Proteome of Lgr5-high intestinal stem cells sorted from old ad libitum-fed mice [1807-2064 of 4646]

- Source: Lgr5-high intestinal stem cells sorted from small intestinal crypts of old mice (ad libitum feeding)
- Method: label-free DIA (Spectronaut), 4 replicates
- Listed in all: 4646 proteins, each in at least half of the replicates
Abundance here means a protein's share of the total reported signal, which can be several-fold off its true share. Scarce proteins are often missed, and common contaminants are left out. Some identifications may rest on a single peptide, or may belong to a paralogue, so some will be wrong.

rank	gene name	protein id	description	abundance (ppm)
1807	Ap2b1	Q9DBG3	AP-2 complex subunit beta	69
1808	Nup50	Q9JIH2	Nuclear pore complex protein Nup50	69
1809	Anxa5	P48036	Annexin A5	69
1810	Csad	Q9DBE0	Cysteine sulfinic acid decarboxylase	69
1811	Mtx2	O88441	Metaxin-2	69
1812	Lcp1	Q61233	Plastin-2	69
1813	Carhsp1	Q9CR86	Calcium-regulated heat stable protein 1	69
1814	Smc2	Q8CG48	Structural maintenance of chromosomes protein 2	69
1815	Parva	Q9EPC1	Alpha-parvin	69
1816	Mob1b/Mob1a	Q8BPB0	MOB kinase activator 1B	69
1817	Nfyc	P70353	Nuclear transcription factor Y subunit gamma	69
1818	Mrps15	Q9DC71	Small ribosomal subunit protein uS15m	69
1819	Nfia	Q02780	Nuclear factor 1 A-type	69
1820	Sephs1	Q8BH69	Selenide, water dikinase 1	69
1821	Plcg2	Q8CIH5	1-phosphatidylinositol 4,5-bisphosphate phosphodiesterase gamma-2	68
1822	Pfdn6	Q03958	Prefoldin subunit 6	68
1823	Cpsf1	Q9EPU4	Cleavage and polyadenylation specificity factor subunit 1	68
1824	Psme3	P61290	Proteasome activator complex subunit 3	68
1825	Cnot3	Q8K0V4	CCR4-NOT transcription complex subunit 3	68
1826	Trappc3	O55013	Trafficking protein particle complex subunit 3	68
1827	Tcea1	P10711	Transcription elongation factor A protein 1	68
1828	Naxd	Q9CZ42	ATP-dependent (S)-NAD(P)H-hydrate dehydratase	68
1829	Scaf8	Q6DID3	SR-related and CTD-associated factor 8	68
1830	Asf1a	Q9CQE6	Histone chaperone ASF1A	68
1831	Srpk1	O70551	SRSF protein kinase 1	68
1832	Mrps17	Q9CQE3	Small ribosomal subunit protein uS17m	68
1833	Slbp	P97440	Histone RNA hairpin-binding protein	68
1834	Dhcr7	O88455	7-dehydrocholesterol reductase	68
1835	Emg1	O35130	Ribosomal RNA small subunit methyltransferase NEP1	68
1836	Isoc2a	P85094	Isochorismatase domain-containing protein 2A	67
1837	Get3	O54984	ATPase GET3	67
1838	Coq6	Q8R1S0	Ubiquinone biosynthesis monooxygenase COQ6, mitochondrial	67
1839	Atxn7l3b	Q3UD01	Ataxin-7-like protein 3B	67
1840	Gphn	Q8BUV3	Gephyrin	67
1841	Bri3bp	Q8BXV2	BRI3-binding protein	67
1842	Ipo4	Q8VI75	Importin-4	67
1843	Abhd11	Q8K4F5	sn-1-specific diacylglycerol lipase ABHD11	67
1844	Mrps27	Q8BK72	Small ribosomal subunit protein mS27	67
1845	Ssbp1	Q9CYR0	Single-stranded DNA-binding protein, mitochondrial	67
1846	Abca8a/Abca9	Q8K442	ABC-type organic anion transporter ABCA8A	67
1847	Clps	Q9CQC2	Colipase	67
1848	Nipsnap2	O55126	Protein NipSnap homolog 2	67
1849	Brcc3dc	Q7M757	Lys-63-specific deubiquitinase BRCC36-like	67
1850	Tbrg4	Q91YM4	FAST kinase domain-containing protein 4	67
1851	Smchd1	Q6P5D8	Structural maintenance of chromosomes flexible hinge domain-containing protein 1	66
1852	Stim1	P70302	Stromal interaction molecule 1	66
1853	Copg2	Q9QXK3	Coatomer subunit gamma-2	66
1854	Mrpl44	Q9CY73	Large ribosomal subunit protein mL44	66
1855	Xylb	Q3TNA1	Xylulose kinase	66
1856	Cnbp	P53996	CCHC-type zinc finger nucleic acid binding protein	66
1857	Apoa1	Q00623	Apolipoprotein A-I	66
1858	Micos13	Q8R404	MICOS complex subunit MIC13	66
1859	Mdp1	Q9D967	Magnesium-dependent phosphatase 1	66
1860	Fads1	Q920L1	Acyl-CoA (8-3)-desaturase	66
1861	Luc7l3	Q5SUF2	Luc7-like protein 3	66
1862	Cul4a	Q3TCH7	Cullin-4A	66
1863	Tmem254	P0DN89	Transmembrane protein 254	66
1864	Dnajc3	Q91YW3	DnaJ homolog subfamily C member 3	66
1865	Gatad2b	Q8VHR5	Transcriptional repressor p66-beta	66
1866	Glg1	Q61543	Golgi apparatus protein 1	66
1867	Il19	Q8CJ70	Interleukin-19	65
1868	Kdm1a	Q6ZQ88	Lysine-specific histone demethylase 1A	65
1869	Gak	Q99KY4	Cyclin-G-associated kinase	65
1870	Babam2	Q8K3W0	BRISC and BRCA1-A complex member 2	65
1871	Pitpna	P53810	Phosphatidylinositol transfer protein alpha isoform	65
1872	Sort1	Q6PHU5	Sortilin	65
1873	Tomm34	Q9CYG7	Mitochondrial import receptor subunit TOM34	65
1874	Tmlhe	Q91ZE0	Trimethyllysine dioxygenase, mitochondrial	65
1875	Sgpl1	Q8R0X7	Sphingosine-1-phosphate lyase 1	65
1876	Taco1	Q8K0Z7	Translational activator of cytochrome c oxidase 1	65
1877	Cmc1	Q9CPZ8	COX assembly mitochondrial protein homolog	65
1878	Carmil1	Q6EDY6	F-actin-uncapping protein LRRC16A	65
1879	Stoml2	Q99JB2	Stomatin-like protein 2, mitochondrial	65
1880	Lyar	Q08288	Cell growth-regulating nucleolar protein	65
1881	Cd47	Q61735	Leukocyte surface antigen CD47	65
1882	Crk	Q64010	Adapter molecule crk	65
1883	Mrpl27	Q99N92	Large ribosomal subunit protein bL27m	65
1884	Dnajc2	P54103	DnaJ homolog subfamily C member 2	65
1885	Abcb1a	P21447	ATP-dependent translocase ABCB1	65
1886	Tm9sf2	P58021	Transmembrane 9 superfamily member 2	65
1887	Nup98	Q6PFD9	Nuclear pore complex protein Nup98-Nup96	65
1888	Pold2	O35654	DNA polymerase delta subunit 2	65
1889	Dpp4	P28843	Dipeptidyl peptidase 4	65
1890	Hsd17b8	P50171	(3R)-3-hydroxyacyl-CoA dehydrogenase	65
1891	Prkaca	P05132	cAMP-dependent protein kinase catalytic subunit alpha	65
1892	Timm10	P62073	Mitochondrial import inner membrane translocase subunit Tim10	65
1893	Adnp	Q9Z103	Activity-dependent neuroprotector homeobox protein	64
1894	Tsnax	Q9QZE7	Translin-associated protein X	64
1895	Cpq	Q9WVJ3	Carboxypeptidase Q	64
1896	Pdcd11	Q6NS46	Protein RRP5 homolog	64
1897	Enpep	P16406	Glutamyl aminopeptidase	64
1898	Mrps35	Q8BJZ4	Small ribosomal subunit protein mS35	64
1899	Ik	Q9Z1M8	Protein Red	64
1900	Rad23a	P54726	UV excision repair protein RAD23 homolog A	64
1901	Eif5b	Q05D44	Eukaryotic translation initiation factor 5B	64
1902	Spg7	Q3ULF4	Mitochondrial inner membrane m-AAA protease component paraplegin	64
1903	Arl8b	Q9CQW2	ADP-ribosylation factor-like protein 8B	64
1904	Prim2	P33610	DNA primase large subunit	64
1905	Rps6ka3	P18654	Ribosomal protein S6 kinase alpha-3	64
1906	Nhp2	Q9CRB2	H/ACA ribonucleoprotein complex subunit 2	64
1907	Gadd45gip1	Q9CR59	Large ribosomal subunit protein mL64	64
1908	Pisd	Q8BSF4	Phosphatidylserine decarboxylase proenzyme, mitochondrial	64
1909	Sdhd	Q9CXV1	Succinate dehydrogenase [ubiquinone] cytochrome b small subunit, mitochondrial	64
1910	Thoc2	B1AZI6	THO complex subunit 2	64
1911	Ivns1abp	Q920Q8	Influenza virus NS1A-binding protein homolog	64
1912	Chmp1b1	Q99LU0	Charged multivesicular body protein 1B1	64
1913	Utp18	Q5SSI6	U3 small nucleolar RNA-associated protein 18 homolog	64
1914	Mrpl46	Q9EQI8	Large ribosomal subunit protein mL46	64
1915	Mrpl24	Q9CQ06	Large ribosomal subunit protein uL24m	64
1916	Mrps16	Q9CPX7	Small ribosomal subunit protein bS16m	64
1917	Idi1	P58044	Isopentenyl-diphosphate Delta-isomerase 1	64
1918	Fip1l1	Q9D824	Pre-mRNA 3'-end-processing factor FIP1	63
1919	Tm9sf4	Q8BH24	Transmembrane 9 superfamily member 4	63
1920	Hspa14	Q99M31	Heat shock 70 kDa protein 14	63
1921	Fuom	Q8R2K1	Fucose mutarotase	63
1922	Tmem30b	Q8BHG3	Cell cycle control protein 50B	63
1923	Fuca1	Q99LJ1	Tissue alpha-L-fucosidase	63
1924	Exoc7	O35250	Exocyst complex component 7	63
1925	Polr2a	P08775	DNA-directed RNA polymerase II subunit RPB1	63
1926	Cldn15	Q9Z0S5	Claudin-15	63
1927	Cyp2s1	Q9DBX6	Cytochrome P450 2S1	63
1928	Snrpc	Q62241	U1 small nuclear ribonucleoprotein C	63
1929	Gltp	Q9JL62	Glycolipid transfer protein	63
1930	Rtn4	Q99P72	Reticulon-4	63
1931	Naa25	Q8BWZ3	N-alpha-acetyltransferase 25, NatB auxiliary subunit	63
1932	G3bp2	P97379	Ras GTPase-activating protein-binding protein 2	63
1933	Gnas	P63094	Guanine nucleotide-binding protein G(s) subunit alpha isoforms short	63
1934	Opa3	Q505D7	Optic atrophy 3 protein homolog	63
1935	Fkbp5	Q64378	Peptidyl-prolyl cis-trans isomerase FKBP5	63
1936	Psmd9	Q9CR00	26S proteasome non-ATPase regulatory subunit 9	63
1937	Mrpl22	Q8BU88	Large ribosomal subunit protein uL22m	63
1938	Mrpl19	Q9D338	Large ribosomal subunit protein bL19m	63
1939	Eps8l3	Q91WL0	Epidermal growth factor receptor kinase substrate 8-like protein 3	63
1940	Uap1l1	Q3TW96	UDP-N-acetylhexosamine pyrophosphorylase-like protein 1	62
1941	Abi1	Q8CBW3	Abl interactor 1	62
1942	Gatad2a	Q8CHY6	Transcriptional repressor p66 alpha	62
1943	Snx12	O70493	Sorting nexin-12	62
1944	Rfc3	Q8R323	Replication factor C subunit 3	62
1945	Pef1	Q8BFY6	Peflin	62
1946	Rae1	Q8C570	mRNA export factor	62
1947	Igf2bp3	Q9CPN8	Insulin-like growth factor 2 mRNA-binding protein 3	62
1948	Llgl2	Q3TJ91	LLGL scribble cell polarity complex component 2	62
1949	Stx7	O70439	Syntaxin-7	62
1950	Nop2	Q922K7	28S rRNA (cytosine-C(5))-methyltransferase	62
1951	Dhrs1	Q99L04	Dehydrogenase/reductase SDR family member 1	62
1952	Arl6ip5	Q8R5J9	PRA1 family protein 3	62
1953	Dtd1	Q9DD18	D-aminoacyl-tRNA deacylase 1	62
1954	Krtcap2	Q5RL79	Dolichyl-diphosphooligosaccharide--protein glycosyltransferase subunit KCP2	62
1955	Rab21	P35282	Ras-related protein Rab-21	62
1956	Rbm22	Q8BHS3	Pre-mRNA-splicing factor RBM22	62
1957	Cnih4	Q9CX13	Protein cornichon homolog 4	61
1958	Gmfb	Q9CQI3	Glia maturation factor beta	61
1959	Nudt5	Q9JKX6	ADP-sugar pyrophosphatase	61
1960	Dync1li2	Q6PDL0	Cytoplasmic dynein 1 light intermediate chain 2	61
1961	Nup35	Q8R4R6	Nucleoporin NUP35	61
1962	Cbr4	Q91VT4	3-oxoacyl-[acyl-carrier-protein] reductase	61
1963	Nadk2	Q8C5H8	NAD kinase 2, mitochondrial	61
1964	Scin	Q60604	Scinderin	61
1965	Trnt1	Q8K1J6	CCA tRNA nucleotidyltransferase 1, mitochondrial	61
1966	Ptgr3	Q8BGC4	Prostaglandin reductase-3	61
1967	Ktn1	Q61595	Kinectin	61
1968	Xab2	Q9DCD2	Pre-mRNA-splicing factor SYF1	61
1969	Mrpl16	Q99N93	Large ribosomal subunit protein uL16m	61
1970	Ppp6r3	Q922D4	Serine/threonine-protein phosphatase 6 regulatory subunit 3	61
1971	Fech	P22315	Ferrochelatase, mitochondrial	61
1972	Irgm1	Q60766	Immunity-related GTPase family M protein 1	61
1973	Naprt	Q8CC86	Nicotinate phosphoribosyltransferase	60
1974	Nfu1	Q9QZ23	NFU1 iron-sulfur cluster scaffold homolog, mitochondrial	60
1975	Mrps2	Q924T2	Small ribosomal subunit protein uS2m	60
1976	Lpp	Q8BFW7	Lipoma-preferred partner homolog	60
1977	Prpf3	Q922U1	U4/U6 small nuclear ribonucleoprotein Prp3	60
1978	Smpd3	Q9JJY3	Sphingomyelin phosphodiesterase 3	60
1979	Fkbp8	O35465	Peptidyl-prolyl cis-trans isomerase FKBP8	60
1980	Dnajc11	Q5U458	DnaJ homolog subfamily C member 11	60
1981	Map2k6	P70236	Dual specificity mitogen-activated protein kinase kinase 6	60
1982	Csk	P41241	Tyrosine-protein kinase CSK	60
1983	Coro2a	Q8C0P5	Coronin-2A	60
1984	Fam98a	Q3TJZ6	Protein FAM98A	60
1985	Dnaja3	Q99M87	DnaJ homolog subfamily A member 3, mitochondrial	60
1986	Larp4	Q8BWW4	La-related protein 4	60
1987	Scrn2	Q8VCA8	Secernin-2	60
1988	Smad2	Q62432	Mothers against decapentaplegic homolog 2	60
1989	Isca1	Q9D924	Iron-sulfur cluster assembly 1 homolog, mitochondrial	60
1990	Vrk1	Q80X41	Serine/threonine-protein kinase VRK1	60
1991	Rpia	P47968	Ribose-5-phosphate isomerase	60
1992	Tjp3	Q9QXY1	Tight junction protein ZO-3	60
1993	Ppp4c	P97470	Serine/threonine-protein phosphatase 4 catalytic subunit	60
1994	Cpsf3	Q9QXK7	Cleavage and polyadenylation specificity factor subunit 3	59
1995	Dynlrb1	P62627	Dynein light chain roadblock-type 1	59
1996	Ist1	Q9CX00	IST1 homolog	59
1997	Nxf1	Q99JX7	Nuclear RNA export factor 1	59
1998	Smc4	Q8CG47	Structural maintenance of chromosomes protein 4	59
1999	P01638	P01638	Ig kappa chain V-V region L6	59
2000	Mad2l1	Q9Z1B5	Mitotic spindle assembly checkpoint protein MAD2A	59
2001	Cstf3	Q99LI7	Cleavage stimulation factor subunit 3	59
2002	Fam3a	Q9D8T0	Protein FAM3A	59
2003	H2-Aa	P14434	H-2 class II histocompatibility antigen, A-B alpha chain	59
2004	Shtn1	Q8K2Q9	Shootin-1	59
2005	Rhog	P84096	Rho-related GTP-binding protein RhoG	59
2006	Paox	Q8C0L6	Peroxisomal N(1)-acetyl-spermine/spermidine oxidase	59
2007	Mrpl39	Q9JKF7	Large ribosomal subunit protein mL39	59
2008	Emc3	Q99KI3	ER membrane protein complex subunit 3	59
2009	Ppp6c	Q9CQR6	Serine/threonine-protein phosphatase 6 catalytic subunit	59
2010	Mien1	Q9CQ86	Migration and invasion enhancer 1	59
2011	Cgn	P59242	Cingulin	58
2012	Mrpl14	Q9D1I6	Large ribosomal subunit protein uL14m	58
2013	Papss1	Q60967	Bifunctional 3'-phosphoadenosine 5'-phosphosulfate synthase 1	58
2014	Cast	P51125	Calpastatin	58
2015	Ptgr2	Q8VDQ1	Prostaglandin reductase 2	58
2016	Exosc6	Q8BTW3	Exosome complex component MTR3	58
2017	Chmp1a	Q921W0	Charged multivesicular body protein 1a	58
2018	Vapb	Q9QY76	Vesicle-associated membrane protein-associated protein B	58
2019	Ttc38	A3KMP2	Tetratricopeptide repeat protein 38	58
2020	Rnf17	Q99MV7	RING finger protein 17	58
2021	Ephb2	P54763	Ephrin type-B receptor 2	58
2022	Tsr1	Q5SWD9	Pre-rRNA-processing protein TSR1 homolog	58
2023	Septin11	Q8C1B7	Septin-11	58
2024	Chlsn	Q9CXL3	Cholesin	58
2025	Dctn1	O08788	Dynactin subunit 1	58
2026	Ilkap	Q8R0F6	Integrin-linked kinase-associated serine/threonine phosphatase 2C	58
2027	Elp3	Q9CZX0	Elongator complex protein 3	58
2028	Ccdc47	Q9D024	PAT complex subunit CCDC47	58
2029	Mfsd10	Q9D2V8	Major facilitator superfamily domain-containing protein 10	58
2030	Lsr	Q99KG5	Lipolysis-stimulated lipoprotein receptor	58
2031	Rgn	Q64374	Regucalcin	58
2032	Stk39	Q9Z1W9	STE20/SPS1-related proline-alanine-rich protein kinase	58
2033	Grwd1	Q810D6	Glutamate-rich WD repeat-containing protein 1	58
2034	Prpf4	Q9DAW6	U4/U6 small nuclear ribonucleoprotein Prp4	58
2035	Slc25a22	Q9D6M3	Mitochondrial glutamate carrier 1	58
2036	Vps36	Q91XD6	Vacuolar protein-sorting-associated protein 36	58
2037	Pc	Q05920	Pyruvate carboxylase, mitochondrial	58
2038	Dr1	Q91WV0	Protein Dr1	57
2039	Fxn	O35943	Frataxin, mitochondrial	57
2040	Faf1	P54731	FAS-associated factor 1	57
2041	Gpaa1	Q9WTK3	GPI-anchor transamidase component GPAA1	57
2042	Bud23	Q9CY21	18S rRNA (guanine-N(7))-methyltransferase	57
2043	Akr1e2	Q9DCT1	1,5-anhydro-D-fructose reductase	57
2044	Edc4	Q3UJB9	Enhancer of mRNA-decapping protein 4	57
2045	Deptor	Q570Y9	DEP domain-containing mTOR-interacting protein	57
2046	Tbl2	Q9R099	Transducin beta-like protein 2	57
2047	Ogt	Q8CGY8	UDP-N-acetylglucosamine--peptide N-acetylglucosaminyltransferase 110 kDa subunit	57
2048	S100a10	P08207	Protein S100-A10	57
2049	Slc27a4	Q91VE0	Long-chain fatty acid transport protein 4	57
2050	Crot	Q9DC50	Peroxisomal carnitine O-octanoyltransferase	57
2051	Gtf2b	P62915	Transcription initiation factor IIB	57
2052	Emc2	Q9CRD2	ER membrane protein complex subunit 2	57
2053	Aamdc	Q8R0P4	Mth938 domain-containing protein	57
2054	Sec63	Q8VHE0	Translocation protein SEC63 homolog	57
2055	Ppp1r7	Q3UM45	Protein phosphatase 1 regulatory subunit 7	57
2056	Cnnm4	Q69ZF7	Metal transporter CNNM4	57
2057	Afdn	Q9QZQ1	Afadin	57
2058	Zc3h18	Q0P678	Zinc finger CCCH domain-containing protein 18	57
2059	Rab3a	P63011	Ras-related protein Rab-3A	57
2060	Abcc3	B2RX12	ATP-binding cassette sub-family C member 3	57
2061	Vim	P20152	Vimentin	57
2062	Carm1	Q9WVG6	Histone-arginine methyltransferase CARM1	57
2063	Spint2	Q9WU03	Kunitz-type protease inhibitor 2	57
2064	Decr2	Q9WV68	Peroxisomal 2,4-dienoyl-CoA reductase [(3E)-enoyl-CoA-producing]	57